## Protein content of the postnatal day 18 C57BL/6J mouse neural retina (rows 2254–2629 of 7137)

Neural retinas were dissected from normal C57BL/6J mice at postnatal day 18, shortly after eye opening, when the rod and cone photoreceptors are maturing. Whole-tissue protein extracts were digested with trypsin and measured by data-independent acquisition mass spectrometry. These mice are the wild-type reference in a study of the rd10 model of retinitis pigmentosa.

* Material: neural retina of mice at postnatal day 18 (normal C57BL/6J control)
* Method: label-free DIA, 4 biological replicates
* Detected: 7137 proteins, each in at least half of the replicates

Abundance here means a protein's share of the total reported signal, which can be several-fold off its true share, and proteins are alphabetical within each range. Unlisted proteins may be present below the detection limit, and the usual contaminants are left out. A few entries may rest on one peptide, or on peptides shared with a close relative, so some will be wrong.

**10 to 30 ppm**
Aladin (Aaas); Iron-sulfur clusters transporter ABCB7, mitochondrial (Abcb7); ATP-binding cassette sub-family F member 2 (Abcf2); Actin-binding LIM protein 1 (Ablim1); Short-chain specific acyl-CoA dehydrogenase, mitochondrial (Acads); Peroxisomal acyl-coenzyme A oxidase 1 (Acox1); Lysosomal acid phosphatase (Acp2); Actin-like protein 6B (Actl6b).
Double-stranded RNA-specific editase 1 (Adarb1); ADP-dependent glucokinase (Adpgk); Adenylosuccinate synthetase isozyme 1 (Adss1); Arf-GAP domain and FG repeat-containing protein 1 (Agfg1); A-kinase anchor protein 8-like (Akap8l); CD166 antigen (Alcam); Delta-1-pyrroline-5-carboxylate synthase (Aldh18a1); Delta-1-pyrroline-5-carboxylate dehydrogenase, mitochondrial (Aldh4a1).
Anoctamin-2 (Ano2); AP-1 complex subunit sigma-2 (Ap1s2); AP-3 complex subunit mu-1 (Ap3m1); Amyloid beta precursor like protein 2 (Aplp2); Apolipoprotein A-I (Apoa1); Aquaporin-4 (Aqp4); RNA helicase aquarius (Aqr); Arfaptin-2 (Arfip2).
Adipocyte-related X-chromosome expressed sequence 1 (Arxes1); Activating signal cointegrator 1 complex subunit 3 (Ascc3); Endoplasmic reticulum transmembrane helix translocase (Atp13a1); Plasma membrane calcium-transporting ATPase 4 (Atp2b4); Probable phospholipid-transporting ATPase IIA (Atp9a); BAG family molecular chaperone regulator 5 (Bag5); BBSome complex member BBS4 (Bbs4); Bcl-2-like protein 13 (Bcl2l13).
BEN domain-containing protein 4 (Bend4); Serine/threonine-protein kinase B-raf (Braf); Serine/threonine-protein kinase BRSK2 (Brsk2); Caveolin-1 (Cav1); Coiled-coil domain-containing protein 22 (Ccdc22); Coiled-coil domain-containing protein 92 (Ccdc92); Cyclin-Y (Ccny); CD44 antigen (Cd44).
CD82 antigen (Cd82); Serine/threonine-protein kinase MRCK beta (Cdc42bpb); Cyclin-dependent kinase 17 (Cdk17); Cyclin-dependent kinase inhibitor 1B (Cdkn1b); Protein CEBPZOS (Cebpzos); CUGBP Elav-like family member 4 (Celf4); Centrin-2 (Cetn2); Cilia- and flagella-associated protein 20 (Cfap20).
Chromosome alignment-maintaining phosphoprotein 1 (Champ1); Calcium homeostasis endoplasmic reticulum protein (Cherp); Chitinase domain-containing protein 1 (Chid1); N-chimaerin (Chn1); CCR4-NOT transcription complex subunit 3 (Cnot3); Cytoplasmic polyadenylation element-binding protein 2 (Cpeb2); Cleavage and polyadenylation specificity factor subunit 2 (Cpsf2); Cleavage and polyadenylation specificity factor subunit 4 (Cpsf4).
Histone lysine acetyltransferase CREBBP (Crebbp); Beta-crystallin B3 (Crybb3); Cold shock domain-containing protein E1 (Csde1); Cleavage stimulation factor subunit 1 (Cstf1); Transcriptional repressor CTCF (Ctcf); RNA polymerase-associated protein CTR9 homolog (Ctr9); CWF19-like protein 1 (Cwf19l1); Transmembrane reductase CYB561D2 (Cyb561d2).
Cytohesin-1 (Cyth1); Lariat debranching enzyme (Dbr1); ATP-dependent DNA/RNA helicase DHX36 (Dhx36); Death-inducer obliterator 1 (Dido1); DNA methyltransferase 1-associated protein 1 (Dmap1); DmX-like protein 1 (Dmxl1); DnaJ homolog subfamily B member 4 (Dnajb4); DnaJ homolog subfamily C member 17 (Dnajc17).
DnaJ homolog subfamily C member 7 (Dnajc7); D-aminoacyl-tRNA deacylase 2 (Dtd2); Thymidylate kinase (Dtymk); Enoyl-CoA delta isomerase 2 (Eci2); Erythroid differentiation-related factor 1 (Edrf1); EEF1A lysine methyltransferase 2 (Eef1akmt2); Eukaryotic translation initiation factor 2A (Eif2a); Translation initiation factor eIF2B subunit delta (Eif2b4).
Zinc phosphodiesterase ELAC protein 2 (Elac2); ER membrane protein complex subunit 2 (Emc2); ER membrane protein complex subunit 4 (Emc4); Endonuclease G, mitochondrial (Endog); Band 4.1-like protein 1 (Epb41l1); Band 4.1-like protein 5 (Epb41l5); ELKS/Rab6-interacting/CAST family member 1 (Erc1); Endoplasmic reticulum-Golgi intermediate compartment protein 1 (Ergic1).
Exosome complex component RRP41 (Exosc4); Protein FAM114A2 (Fam114a2); Protein FAM136A (Fam136a); L-fucose kinase (Fcsk); Ferrochelatase, mitochondrial (Fech); Flt3-interacting zinc finger protein 1 (Fiz1); Filamin-B (Flnb); Protein farnesyltransferase/geranylgeranyltransferase type-1 subunit alpha (Fnta).
Fascin-2 (Fscn2); RNA-binding protein FXR1 (Fxr1); FYVE and coiled-coil domain-containing protein 1 (Fyco1); UAP56-interacting factor (Fyttd1); Gamma-aminobutyric acid receptor-associated protein-like 2 (Gabarapl2); Gamma-aminobutyric acid type B receptor subunit 1 (Gabbr1); Gamma-aminobutyric acid receptor subunit alpha-1 (Gabra1); Glutamate decarboxylase 2 (Gad2).
Polypeptide N-acetylgalactosaminyltransferase 13 (Galnt13); GTPase-activating protein and VPS9 domain-containing protein 1 (Gapvd1); H/ACA ribonucleoprotein complex subunit 1 (Gar1); Transcriptional repressor p66 alpha (Gatad2a); Glutamine amidotransferase-like class 1 domain-containing protein 1 (Gatd1); Glutamate--cysteine ligase regulatory subunit (Gclm); GDP-D-glucose phosphorylase 1 (Gdpgp1); ARF GTPase-activating protein GIT1 (Git1).
Glycerol kinase (Gk); Glutaredoxin-related protein 5, mitochondrial (Glrx5); GDP-mannose 4,6 dehydratase (Gmds); Guanine nucleotide-binding protein G(I)/G(S)/G(O) subunit gamma-4 (Gng4); N-acetylglucosamine-6-sulfatase (Gns); Golgi reassembly-stacking protein 1 (Gorasp1); G-protein coupled receptor 22 (Gpr22); G-protein-signaling modulator 1 (Gpsm1).
Glutamate receptor 2 (Gria2); Glutamate receptor 4 (Gria4); GRIP1-associated protein 1 (Gripap1); Metabotropic glutamate receptor 6 (Grm6); Genetic suppressor element 1 (Gse1); Glycogen synthase kinase-3 alpha (Gsk3a); Glutathione S-transferase omega-1 (Gsto1); Maleylacetoacetate isomerase (Gstz1).
General transcription factor 3C polypeptide 5 (Gtf3c5); Intracellular hyaluronan-binding protein 4 (Habp4); Protein deacetylase HDAC6 (Hdac6); Probable E3 ubiquitin-protein ligase HERC4 (Herc4); Huntingtin-interacting protein 1 (Hip1); Signal peptide peptidase (Hm13); Histone PARylation factor 1 (Hpf1); Serine protease HTRA2, mitochondrial (Htra2).
Protein IWS1 homolog (Iws1); Potassium voltage-gated channel subfamily V member 2 (Kcnv2); BTB/POZ domain-containing protein KCTD8 (Kctd8); KH domain-containing, RNA-binding, signal transduction-associated protein 2 (Khdrbs2); KIF-binding protein (Kifbp); Kinesin light chain 3 (Klc3); Importin subunit alpha-3 (Kpna4); GTPase KRas (Kras).
Keratin, type II cytoskeletal 8 (Krt8); Serine beta-lactamase-like protein LACTB, mitochondrial (Lactb); La-related protein 1 (Larp1); LEM domain-containing protein 2 (Lemd2); Inner nuclear membrane protein Man1 (Lemd3); DNA ligase 3 (Lig3); LIM domain and actin-binding protein 1 (Lima1); Lipase maturation factor 1 (Lmf1).
Lysophosphatidylcholine acyltransferase 2 (Lpcat2); Leucine-rich repeat, immunoglobulin-like domain and transmembrane domain-containing protein 1 (Lrit1); Alpha-2-macroglobulin receptor-associated protein (Lrpap1); Leucine-rich repeat-containing protein 14 (Lrrc14); Volume-regulated anion channel subunit LRRC8D (Lrrc8d); Leucine-rich repeat serine/threonine-protein kinase 1 (Lrrk1); U6 snRNA-associated Sm-like protein LSm2 (Lsm2); Dual specificity mitogen-activated protein kinase kinase 4 (Map2k4).
N6-Methyl-AMP deaminase (Mapda); Methyl-CpG-binding domain protein 3 (Mbd3); Malignant T-cell-amplified sequence 1 (Mcts1); N(6)-adenosine-methyltransferase non-catalytic subunit METTL14 (Mettl14); N(6)-adenosine-methyltransferase catalytic subunit METTL3 (Mettl3); MICOS complex subunit MIC13 (Micos13); Methylmalonyl-CoA mutase, mitochondrial (Mmut); MRG/MORF4L-binding protein (Mrgbp).
Large ribosomal subunit protein mL43 (Mrpl43); DNA mismatch repair protein Msh2 (Msh2); Metastasis-associated protein MTA1 (Mta1); ATP synthase F(0) complex subunit 8 (Mtatp8); Microtubule cross-linking factor 3 (Mtcl3); Monofunctional C1-tetrahydrofolate synthase, mitochondrial (Mthfd1l); NADH-ubiquinone oxidoreductase chain 1 (Mtnd1); NADH-ubiquinone oxidoreductase chain 5 (Mtnd5).
Protein MTSS 2 (Mtss2); Multivesicular body subunit 12A (Mvb12a); Interferon-induced GTP-binding protein Mx1 (Mx1); Myeloid-associated differentiation marker (Myadm); c-Myc-binding protein (Mycbp); Probable N-acetyltransferase 14 (Nat14); Acyl carrier protein, mitochondrial (Ndufab1); NADH dehydrogenase [ubiquinone] 1 beta subcomplex subunit 6 (Ndufb6).
Cysteine desulfurase (Nfs1); Protein Niban 2 (Niban2); Nidogen-2 (Nid2); Ninein (Nin); Protein NipSnap homolog 3B (Nipsnap3b); Nischarin (Nisch); Deaminated glutathione amidase (Nit1); NLR family member X1 (Nlrx1).
N-myc-interactor (Nmi); H/ACA ribonucleoprotein complex subunit 3 (Nop10); Nucleolar protein 16 (Nop16); RNA-binding protein Nova-1 (Nova1); Nurim (Nrm); RNA cytosine C(5)-methyltransferase NSUN2 (Nsun2); NEDD8 ultimate buster 1 (Nub1); Nucleobindin-2 (Nucb2).
Bis(5'-nucleosyl)-tetraphosphatase [asymmetrical] (Nudt2); Nuclear pore complex protein Nup160 (Nup160); Nucleoporin Nup37 (Nup37); Nuclear pore complex protein Nup54 (Nup54); Nuclear pore complex protein Nup88 (Nup88); Nucleoredoxin-like protein 1 (Nxnl1); Nucleoredoxin-like protein 2 (Nxnl2); OCIA domain-containing protein 1 (Ociad1).
Inositol polyphosphate 5-phosphatase OCRL (Ocrl); Optic atrophy 3 protein homolog (Opa3); ORM1-like protein 3 (Ormdl3); Oxysterol-binding protein-related protein 1 (Osbpl1a); Protein OSCP1 (Oscp1); RNA polymerase II-associated factor 1 homolog (Paf1); Phosphoprotein associated with glycosphingolipid-enriched microdomains 1 (Pag1); Protein PALS1 (Pals1).
PAX3- and PAX7-binding protein 1 (Paxbp1); Propionyl-CoA carboxylase alpha chain, mitochondrial (Pcca); Propionyl-CoA carboxylase beta chain, mitochondrial (Pccb); Protein piccolo (Pclo); Programmed cell death protein 10 (Pdcd10); Dual specificity calcium/calmodulin-dependent 3',5'-cyclic nucleotide phosphodiesterase 1B (Pde1b); Cone cGMP-specific 3',5'-cyclic phosphodiesterase subunit alpha' (Pde6c); Proline-, glutamic acid- and leucine-rich protein 1 (Pelp1).
GPI inositol-deacylase (Pgap1); Phosphatidylinositol-binding clathrin assembly protein (Picalm); GPI-anchor transamidase component PIGS (Pigs); GPI-anchor transamidase component PIGU (Pigu); Phosphatidylinositol 5-phosphate 4-kinase type-2 alpha (Pip4k2a); Putative phospholipase B-like 2 (Plbd2); 1-phosphatidylinositol 4,5-bisphosphate phosphodiesterase delta-3 (Plcd3); 1-phosphatidylinositol 4,5-bisphosphate phosphodiesterase eta-2 (Plch2).
Plexin-B3 (Plxnb3); Phosphomannomutase 1 (Pmm1); Pyridoxine-5'-phosphate oxidase (Pnpo); DNA-directed RNA polymerases I, II, and III subunit RPABC1 (Polr2e); Liprin-alpha-3 (Ppfia3); Peptidyl-prolyl cis-trans isomerase H (Ppih); Serine/threonine-protein phosphatase PP1-beta catalytic subunit (Ppp1cb); Protein phosphatase 1 regulatory subunit 21 (Ppp1r21).
cAMP-dependent protein kinase type I-beta regulatory subunit (Prkar1b); Protein kinase C epsilon type (Prkce); cGMP-dependent protein kinase 1 (Prkg1); Protein PRRC1 (Prrc1); Protein PRRC2C (Prrc2c); PSME3-interacting protein (Psme3ip1); Proteasome assembly chaperone 1 (Psmg1); Phosphatidylserine synthase 2 (Ptdss2).
Prostaglandin reductase 2 (Ptgr2); Receptor-type tyrosine-protein phosphatase alpha (Ptpra); Peptidyl-tRNA hydrolase 2, mitochondrial (Ptrh2); Partner of Y14 and mago (Pym1); UPF0688 protein C1orf174 homolog (Q80WR5); KH domain-containing RNA-binding protein QKI (Qki); Transcriptional regulator QRICH1 (Qrich1); Ras-related protein Rab-39B (Rab39b).
Rab3 GTPase-activating protein non-catalytic subunit (Rab3gap2); Geranylgeranyl transferase type-2 subunit alpha (Rabggta); Rab-like protein 2A (Rabl2); UV excision repair protein RAD23 homolog A (Rad23a); Ral GTPase-activating protein subunit alpha-1 (Ralgapa1); RNA-binding protein 15 (Rbm15); RNA-binding protein 4 (Rbm4); RNA-binding protein 7 (Rbm7).
RNA-binding motif protein, X chromosome (Rbmx); REST corepressor 1 (Rcor1); Retinol dehydrogenase 11 (Rdh11); Regulator of G-protein signaling 6 (Rgs6); GTP-binding protein Rheb (Rheb); Transforming protein RhoA (Rhoa); Regulator of microtubule dynamics protein 1 (Rmdn1); Regulator of microtubule dynamics protein 3 (Rmdn3).
E3 ubiquitin-protein ligase BRE1B (Rnf40); RING-box protein 2 (Rnf7); Small ribosomal subunit protein eS27 (Rps27); Small ribosomal subunit protein uS14 (Rps29); Regulatory-associated protein of mTOR (Rptor); Ras-related protein R-Ras (Rras); Ribosomal RNA processing protein 1 homolog B (Rrp1b); Ras suppressor protein 1 (Rsu1).
RNA polymerase-associated protein RTF1 homolog (Rtf1); RUN domain-containing protein 3B (Rundc3b); Thialysine N-epsilon-acetyltransferase (Sat2); SR-related and CTD-associated factor 4 (Scaf4); Secretory carrier-associated membrane protein 5 (Scamp5); Lysosome membrane protein 2 (Scarb2); Secretogranin-2 (Scg2); Short coiled-coil protein (Scoc).
Secernin-3 (Scrn3); Stromal cell-derived factor 2 (Sdf2); Succinate dehydrogenase [ubiquinone] cytochrome b small subunit, mitochondrial (Sdhd); Signal peptidase complex catalytic subunit SEC11C (Sec11c); Protein transport protein Sec16A (Sec16a); Protein transport protein Sec23B (Sec23b); Protein transport protein Sec24A (Sec24a); Protein sel-1 homolog 1 (Sel1l).
Selenide, water dikinase 2 (Sephs2); Leucine-rich repeat protein SHOC-2 (Shoc2); Electroneutral sodium bicarbonate exchanger 1 (Slc4a8); SAFB-like transcription modulator (Sltm); SWI/SNF-related matrix-associated actin-dependent regulator of chromatin subfamily D member 1 (Smarcd1); Alpha-1-syntrophin (Snta1); Beta-2-syntrophin (Sntb2); Sorting nexin-2 (Snx2).
Sorting nexin-27 (Snx27); Sorting nexin-6 (Snx6); Sortilin (Sort1); Signal peptidase complex subunit 1 (Spcs1); A-kinase anchor protein SPHKAP (Sphkap); SRC kinase signaling inhibitor 1 (Srcin1); SLIT-ROBO Rho GTPase-activating protein 3 (Srgap3); Serine/threonine-protein kinase 24 (Stk24).
Striatin-3 (Strn3); Syntaxin-16 (Stx16); Surfeit locus protein 6 (Surf6); Synaptotagmin-7 (Syt7); Tubulin-specific chaperone A (Tbca); Tubulin-folding cofactor B (Tbcb); F-box-like/WD repeat-containing protein TBL1XR1 (Tbl1xr1); Telomeric repeat-binding factor 2 (Terf2).
THO complex subunit 5 homolog (Thoc5); tRNA (guanine(6)-N(2))-methyltransferase THUMP3 (Thumpd3); Calcium load-activated calcium channel (Tmco1); Transmembrane emp24 domain-containing protein 4 (Tmed4); Voltage-gated monoatomic cation channel TMEM109 (Tmem109); Transmembrane protein 11, mitochondrial (Tmem11); BOS complex subunit TMEM147 (Tmem147); Protein O-mannosyl-transferase TMEM260 (Tmem260).
Proton-transporting V-type ATPase complex assembly regulator TMEM9 (Tmem9); Thioredoxin-related transmembrane protein 4 (Tmx4); Target of Myb1 membrane trafficking protein (Tom1); Mitochondrial import receptor subunit TOM34 (Tomm34); Tropomyosin alpha-1 chain (Tpm1); Thiopurine S-methyltransferase (Tpmt); Tripeptidyl-peptidase 1 (Tpp1); Tripartite motif-containing protein 3 (Trim3).
Transformation/transcription domain-associated protein (Trrap); TSC22 domain family protein 1 (Tsc22d1); Tetraspanin-15 (Tspan15); Tetratricopeptide repeat protein 23-like (Ttc23l); Transthyretin (Ttr); Thioredoxin-like protein 4A (Txnl4a); UDP-N-acetylhexosamine pyrophosphorylase (Uap1); Ubiquitin-like modifier-activating enzyme 6 (Uba6).
Ubiquitin-conjugating enzyme E2 G1 (Ube2g1); (E3-independent) E2 ubiquitin-conjugating enzyme UBE2O (Ube2o); Ubiquitin-protein ligase E3A (Ube3a); Ubiquitin-like protein 5 (Ubl5); Upstream-binding protein 1 (Ubp1); Ubiquilin-4 (Ubqln4); E3 ubiquitin-protein ligase UBR4 (Ubr4); E3 ubiquitin-protein ligase UBR5 (Ubr5).
Uridine-cytidine kinase 1 (Uck1); E3 UFM1-protein ligase 1 (Ufl1); Ufm1-specific protease 2 (Ufsp2); Ubiquitin carboxyl-terminal hydrolase 11 (Usp11); Ubiquitin carboxyl-terminal hydrolase 46 (Usp46); Vacuole membrane protein 1 (Vmp1); Vacuolar protein sorting-associated protein 16 homolog (Vps16); Vacuolar protein sorting-associated protein 37B (Vps37b).
Vacuolar protein sorting-associated protein 4A (Vps4a); Serine/threonine-protein kinase VRK3 (Vrk3); Vesicle transport through interaction with t-SNAREs homolog 1B (Vti1b); von Willebrand factor A domain-containing protein 5A (Vwa5a); Actin-binding protein WASF3 (Wasf3); WD repeat-containing protein 13 (Wdr13); WD repeat-containing protein 47 (Wdr47); tRNA (34-2'-O)-methyltransferase regulator WDR6 (Wdr6).
X-ray repair cross-complementing protein 6 (Xrcc6); YTH domain-containing protein 1 (Ythdc1); YTH domain-containing family protein 3 (Ythdf3); Zinc finger CCCH domain-containing protein 14 (Zc3h14); Zinc finger CCCH domain-containing protein 4 (Zc3h4); Zinc finger MYM-type protein 2 (Zmym2); DBIRD complex subunit ZNF326 (Znf326); Zinc finger protein ZPR1 (Zpr1).